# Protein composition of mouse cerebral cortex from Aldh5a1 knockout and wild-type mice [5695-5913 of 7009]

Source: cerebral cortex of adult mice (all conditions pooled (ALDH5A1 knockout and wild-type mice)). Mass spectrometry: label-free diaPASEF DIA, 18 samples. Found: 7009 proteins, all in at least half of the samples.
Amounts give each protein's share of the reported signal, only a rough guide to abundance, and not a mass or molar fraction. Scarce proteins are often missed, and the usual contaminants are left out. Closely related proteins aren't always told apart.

Zdhhc23 (Palmitoyltransferase ZDHHC23): 15 ppm; Hmbox1 (Homeobox-containing protein 1): 15 ppm, detected in 16 of 18; Wac (WW domain-containing adapter protein with coiled-coil): 15 ppm; Carmil1 (F-actin-uncapping protein LRRC16A): 15 ppm; Xrcc5 (X-ray repair cross-complementing protein 5): 15 ppm; Odr4 (Protein odr-4 homolog): 15 ppm; Phf14 (PHD finger protein 14): 15 ppm, detected in 16 of 18; Ablim3 (Actin-binding LIM protein 3): 15 ppm; Tmem87b (Transmembrane protein 87B): 15 ppm; Des (Desmin): 15 ppm; Fam171b (Protein FAM171B): 15 ppm; Kcnj4 (Inward rectifier potassium channel 4): 15 ppm; Ralgps2 (Ras-specific guanine nucleotide-releasing factor RalGPS2): 15 ppm, detected in 17 of 18; Lrtm2 (Leucine-rich repeat and transmembrane domain-containing protein 2): 15 ppm, detected in 17 of 18; Alg12 (Dol-P-Man:Man(7)GlcNAc(2)-PP-Dol alpha-1,6-mannosyltransferase): 15 ppm, detected in 17 of 18; Fkbpl (FK506-binding protein-like): 15 ppm; D2hgdh (D-2-hydroxyglutarate dehydrogenase, mitochondrial): 15 ppm, detected in 9 of 18; Insr (Insulin receptor): 15 ppm; Shd (SH2 domain-containing adapter protein D): 15 ppm; Hmgn5 (High mobility group nucleosome-binding domain-containing protein 5): 15 ppm; Anks1a (Ankyrin repeat and SAM domain-containing protein 1A): 15 ppm; Rtn4rl1 (Reticulon-4 receptor-like 1): 15 ppm; Gjb6 (Gap junction beta-6 protein): 15 ppm, detected in 15 of 18; Unc79 (Protein unc-79 homolog): 15 ppm, detected in 17 of 18; Rbms1 (RNA-binding motif, single-stranded-interacting protein 1): 15 ppm, detected in 11 of 18; Hcn3 (Potassium/sodium hyperpolarization-activated cyclic nucleotide-gated channel 3): 15 ppm; Tacc2 (Transforming, acidic coiled-coil containing protein 2): 15 ppm; Stk17b (Serine/threonine-protein kinase 17B): 15 ppm, detected in 16 of 18; Npc2 (NPC intracellular cholesterol transporter 2): 15 ppm, detected in 13 of 18; Rnf112 (RING finger protein 112): 15 ppm.
Cntn3 (Contactin-3): 15 ppm; Pald1 (Paladin): 15 ppm; Trmt6 (tRNA (adenine(58)-N(1))-methyltransferase non-catalytic subunit TRM6): 15 ppm; Nav3 (Neuron navigator 3): 15 ppm; Slc6a4 (Sodium-dependent serotonin transporter): 15 ppm, detected in 12 of 18; Ints1 (Integrator complex subunit 1): 15 ppm; Txnl4a (Thioredoxin-like protein 4A): 15 ppm, detected in 13 of 18; Lig3 (DNA ligase 3): 15 ppm; Lrrc8b (Volume-regulated anion channel subunit LRRC8B): 15 ppm; Aqr (RNA helicase aquarius): 15 ppm; Zmat2 (Zinc finger matrin-type protein 2): 15 ppm; Nek9 (Serine/threonine-protein kinase Nek9): 15 ppm; Xab2 (Pre-mRNA-splicing factor SYF1): 15 ppm; Med15 (Mediator of RNA polymerase II transcription subunit 15): 15 ppm, detected in 16 of 18; Smchd1 (Structural maintenance of chromosomes flexible hinge domain-containing protein 1): 15 ppm; Drp2 (Dystrophin-related protein 2): 15 ppm, detected in 16 of 18; Dnajc16 (DnaJ homolog subfamily C member 16): 15 ppm; Pcbp4 (Poly(rC)-binding protein 4): 15 ppm; Dhx16 (Pre-mRNA-splicing factor ATP-dependent RNA helicase DHX16): 15 ppm; Aga (N(4)-(beta-N-acetylglucosaminyl)-L-asparaginase): 15 ppm; Mpdz (Multiple PDZ domain protein): 15 ppm; Slc9a7 (Sodium/hydrogen exchanger 7): 15 ppm; Adcyap1 (Pituitary adenylate cyclase-activating polypeptide): 15 ppm, detected in 14 of 18; Fdx1 (Adrenodoxin, mitochondrial): 15 ppm, detected in 16 of 18; Ca1 (Carbonic anhydrase 1): 15 ppm; Larp7 (La-related protein 7): 15 ppm; Tnk2 (Activated CDC42 kinase 1): 15 ppm, detected in 15 of 18; Retreg2 (Reticulophagy regulator 2): 14 ppm; Ptpn12 (Tyrosine-protein phosphatase non-receptor type 12): 14 ppm; Rin1 (Ras and Rab interactor 1): 14 ppm.
Vezt (Vezatin): 14 ppm; Apc (Adenomatous polyposis coli protein): 14 ppm; Nop2 (Nucleolar protein 1): 14 ppm, detected in 17 of 18; Scn1a (Sodium channel protein type 1 subunit alpha): 14 ppm; Mfn1 (Mitofusin-1): 14 ppm; Arhgef1 (Rho guanine nucleotide exchange factor 1): 14 ppm; Trhde (Thyrotropin-releasing hormone-degrading ectoenzyme): 14 ppm; Ints7 (Integrator complex subunit 7): 14 ppm, detected in 17 of 18; Tbck (TBC domain-containing protein kinase-like protein): 14 ppm; Pycard (Apoptosis-associated speck-like protein containing a CARD): 14 ppm, detected in 17 of 18; Bloc1s4 (Biogenesis of lysosome-related organelles complex 1 subunit 4): 14 ppm; Ssx2ip (Afadin- and alpha-actinin-binding protein): 14 ppm; Tradd (Tumor necrosis factor receptor type 1-associated DEATH domain protein): 14 ppm; Mcf2l (Guanine nucleotide exchange factor DBS): 14 ppm; Atrn (Attractin): 14 ppm; Gramd4 (GRAM domain-containing protein 4): 14 ppm, detected in 17 of 18; Dkk3 (Dickkopf-related protein 3): 14 ppm; Luc7l3 (Luc7-like protein 3): 14 ppm; H1-2 (Histone H1.2): 14 ppm, detected in 12 of 18; Dph1 (2-(3-amino-3-carboxypropyl)histidine synthase subunit 1): 14 ppm; Sod3 (Extracellular superoxide dismutase [Cu-Zn]): 14 ppm; Jph3 (Junctophilin-3): 14 ppm; Jmy (Junction-mediating and regulatory protein): 14 ppm; Hycc1 (Hyccin): 14 ppm, detected in 16 of 18; Pex6 (Peroxisomal ATPase PEX6): 14 ppm, detected in 17 of 18; P4htm (Transmembrane prolyl 4-hydroxylase): 14 ppm; Dapk3 (Death-associated protein kinase 3): 14 ppm; Sobp (Sine oculis-binding protein homolog): 14 ppm, detected in 15 of 18; Gtf2f1 (General transcription factor IIF subunit 1): 14 ppm; Nrip2 (Nuclear receptor-interacting protein 2): 14 ppm.
Tfb1m (Dimethyladenosine transferase 1, mitochondrial): 14 ppm; Arc (Activity-regulated cytoskeleton-associated protein): 14 ppm; Coa5 (Cytochrome c oxidase assembly factor 5): 14 ppm, detected in 16 of 18; Mfsd10 (Major facilitator superfamily domain-containing protein 10): 14 ppm, detected in 14 of 18; Kcnq3 (Potassium voltage-gated channel subfamily KQT member 3): 14 ppm; Nwd1 (NACHT domain- and WD repeat-containing protein 1): 14 ppm, detected in 16 of 18; Dnaaf10 (Dynein axonemal assembly factor 10): 14 ppm, detected in 13 of 18; Zmym3 (Zinc finger MYM-type protein 3): 14 ppm; Plpp6 (Polyisoprenoid diphosphate/phosphate phosphohydrolase PLPP6): 14 ppm, detected in 16 of 18; Nhsl1 (NHS like 1): 14 ppm; Nsg1 (Neuronal vesicle trafficking-associated protein 1): 14 ppm; Slc13a5 (Na(+)/citrate cotransporter): 14 ppm; Atxn3 (Ataxin-3): 14 ppm; Frs3 (Fibroblast growth factor receptor substrate 3): 14 ppm; Akap5 (A-kinase anchor protein 5): 14 ppm; Ubr2 (E3 ubiquitin-protein ligase UBR2): 14 ppm; Apbb1ip (Amyloid beta A4 precursor protein-binding family B member 1-interacting protein): 14 ppm, detected in 15 of 18; Rgs3 (Regulator of G-protein signaling 3): 14 ppm; Atrx (Transcriptional regulator ATRX): 14 ppm; Fam8a1 (Family with sequence similarity 8, member A1): 14 ppm; S100a11 (Protein S100-A11): 14 ppm; Galnt1 (Polypeptide N-acetylgalactosaminyltransferase 1): 14 ppm, detected in 17 of 18; Per1 (Period circadian protein homolog 1): 14 ppm; Exosc7 (Exosome complex exonuclease RRP42): 14 ppm, detected in 17 of 18; Qtrt2 (Queuine tRNA-ribosyltransferase accessory subunit 2): 14 ppm; Champ1 (Chromosome alignment-maintaining phosphoprotein 1): 14 ppm; Timm17b (Mitochondrial import inner membrane translocase subunit Tim17-B): 14 ppm; Wdr12 (Ribosome biogenesis protein WDR12): 14 ppm; Med14 (Mediator of RNA polymerase II transcription subunit 14): 14 ppm, detected in 16 of 18; Lrrc75a (Leucine-rich repeat-containing protein 75A): 14 ppm, detected in 17 of 18.
Trpc4ap (Short transient receptor potential channel 4-associated protein): 14 ppm, detected in 10 of 18; Rbck1 (RanBP-type and C3HC4-type zinc finger-containing protein 1): 14 ppm; Man2b2 (Epididymis-specific alpha-mannosidase): 14 ppm; 4933427D14Rik (RIKEN cDNA 4933427D14 gene): 14 ppm; Mylk (Myosin light chain kinase, smooth muscle): 14 ppm; Zfyve21 (Zinc finger FYVE domain-containing protein 21): 14 ppm, detected in 17 of 18; Herc2 (E3 ubiquitin-protein ligase HERC2): 14 ppm; Ptdss1 (Phosphatidylserine synthase 1): 14 ppm; Vkorc1l1 (Vitamin K epoxide reductase complex subunit 1-like protein 1): 14 ppm; Akap8 (A-kinase anchor protein 8): 14 ppm; Skic3 (Superkiller complex protein 3): 14 ppm; Pgghg (Protein-glucosylgalactosylhydroxylysine glucosidase): 14 ppm, detected in 16 of 18; Lrrc1 (Leucine-rich repeat-containing protein 1): 14 ppm, detected in 14 of 18; Klhl42 (Kelch-like protein 42): 14 ppm; Tanc1 (Protein TANC1): 14 ppm; Jph4 (Junctophilin-4): 14 ppm; Dcaf11 (DDB1- and CUL4-associated factor 11): 14 ppm; Atp11c (Phospholipid-transporting ATPase 11C): 14 ppm; Rnf181 (E3 ubiquitin-protein ligase RNF181): 14 ppm, detected in 16 of 18; Papola (Poly(A) polymerase alpha): 14 ppm; Sun2 (SUN domain-containing protein 2): 14 ppm; Pik3c2a (Phosphatidylinositol 4-phosphate 3-kinase C2 domain-containing subunit alpha): 14 ppm; Heph (Hephaestin): 14 ppm; Tom1l1 (TOM1-like protein 1): 14 ppm; Ankrd34b (Ankyrin repeat domain-containing protein 34B): 14 ppm; Slc25a32 (Solute carrier family 25 member 32): 14 ppm; Tbc1d4 (TBC1 domain family member 4): 14 ppm, detected in 15 of 18; Alas1 (5-aminolevulinate synthase, non-specific, mitochondrial): 14 ppm, detected in 12 of 18; Sqle (Squalene monooxygenase): 14 ppm, detected in 12 of 18; Itgb5 (Integrin beta-5): 14 ppm, detected in 16 of 18.
Syf2 (Pre-mRNA-splicing factor SYF2): 14 ppm, detected in 15 of 18; Kdm3b (Lysine-specific demethylase 3B): 14 ppm; Mtif3 (Translation initiation factor IF-3, mitochondrial): 14 ppm, detected in 17 of 18; Ip6k1 (Inositol hexakisphosphate kinase 1): 14 ppm; Nrbf2 (Nuclear receptor-binding factor 2): 14 ppm; Thra (Thyroid hormone receptor alpha): 14 ppm; Hacl1 (2-hydroxyacyl-CoA lyase 1): 14 ppm; Tbc1d22a (TBC1 domain family member 22A): 14 ppm; Snx19 (Sorting nexin-19): 14 ppm; Mlc1 (Membrane protein MLC1): 14 ppm; Phf3 (PHD finger protein 3): 14 ppm; Nol9 (Polynucleotide 5'-hydroxyl-kinase NOL9): 14 ppm; Plin3 (Perilipin-3): 14 ppm; Pwp1 (Periodic tryptophan protein 1 homolog): 14 ppm; Csmd3 (CUB and sushi domain-containing protein 3): 14 ppm; Tnfrsf21 (Tumor necrosis factor receptor superfamily member 21): 14 ppm; Ring1 (E3 ubiquitin-protein ligase RING1): 14 ppm, detected in 15 of 18; Atg13 (Autophagy-related protein 13): 14 ppm; Polr2c (DNA-directed RNA polymerase II subunit RPB3): 14 ppm; R3hdm1 (R3H domain containing 1): 14 ppm; Alkbh5 (RNA demethylase ALKBH5): 14 ppm; Prpf6 (Pre-mRNA-processing factor 6): 14 ppm; Tmem94 (Transmembrane protein 94): 14 ppm, detected in 17 of 18; Ap3b1 (AP-3 complex subunit beta-1): 14 ppm; Kank4 (KN motif and ankyrin repeat domain-containing protein 4): 14 ppm, detected in 16 of 18; Cxxc1 (CXXC-type zinc finger protein 1): 14 ppm, detected in 17 of 18; Aup1 (Lipid droplet-regulating VLDL assembly factor AUP1): 14 ppm, detected in 17 of 18; Fkbp15 (FK506-binding protein 15): 14 ppm; Trip12 (E3 ubiquitin-protein ligase TRIP12): 14 ppm; Tsc22d2 (TSC22 domain family protein 2): 14 ppm.
Nrf1 (Nuclear respiratory factor 1): 14 ppm, detected in 17 of 18; Prpf38b (Pre-mRNA-splicing factor 38B): 14 ppm, detected in 17 of 18; Nup153 (Nuclear pore complex protein Nup153): 14 ppm, detected in 17 of 18; Slc16a7 (Monocarboxylate transporter 2): 14 ppm, detected in 16 of 18; Focad (Focadhesin): 14 ppm; Abcc4 (ATP-binding cassette sub-family C member 4): 14 ppm; Lama4 (Laminin subunit alpha-4): 14 ppm; Fndc3a (Fibronectin type-III domain-containing protein 3A): 13 ppm; Paxbp1 (PAX3- and PAX7-binding protein 1): 13 ppm, detected in 17 of 18; Taf6l (TAF6-like RNA polymerase II p300/CBP-associated factor-associated factor 65 kDa subunit 6L): 13 ppm; Golga1 (Golgin subfamily A member 1): 13 ppm; Orai2 (Protein orai-2): 13 ppm, detected in 17 of 18; Nsd2 (Histone-lysine N-methyltransferase NSD2): 13 ppm; Psen1 (Presenilin-1): 13 ppm; Podxl2 (Podocalyxin-like protein 2): 13 ppm; Acap3 (Arf-GAP with coiled-coil, ANK repeat and PH domain-containing protein): 13 ppm; Fem1aa (Protein fem-1 homolog A-A): 13 ppm, detected in 17 of 18; Patl1 (Protein PAT1 homolog 1): 13 ppm; Q8BGC1 (UPF0489 protein C5orf22 homolog): 13 ppm; Grik5 (Glutamate receptor ionotropic, kainate 5): 13 ppm; Jakmip3 (Janus kinase and microtubule-interacting protein 3): 13 ppm; Agt (Angiotensinogen): 13 ppm; Eml6 (Echinoderm microtubule-associated protein-like 6): 13 ppm, detected in 17 of 18; Eepd1 (Endonuclease/exonuclease/phosphatase family domain-containing protein 1): 13 ppm; Rragb (Ras-related GTP-binding protein B): 13 ppm; Rundc3b (RUN domain-containing protein 3B): 13 ppm; Cbfb (Core-binding factor subunit beta): 13 ppm; Aaas (Aladin): 13 ppm; Dop1a (Protein DOP1A): 13 ppm; Ttc33 (Tetratricopeptide repeat protein 33): 13 ppm, detected in 17 of 18.
Gpld1 (Phosphatidylinositol-glycan-specific phospholipase D): 13 ppm, detected in 17 of 18; Rictor (Rapamycin-insensitive companion of mTOR): 13 ppm; Abcc1 (Multidrug resistance-associated protein 1): 13 ppm; Gm29609 (General transcription factor 3C polypeptide 2): 13 ppm; Rnf115 (E3 ubiquitin-protein ligase RNF115): 13 ppm; Fhip2b (FHF complex subunit HOOK-interacting protein 2B): 13 ppm; Bbs1 (BBSome complex member BBS1): 13 ppm; Stat2 (Signal transducer and activator of transcription 2): 13 ppm, detected in 16 of 18; Rnd2 (Rho-related GTP-binding protein RhoN): 13 ppm, detected in 17 of 18.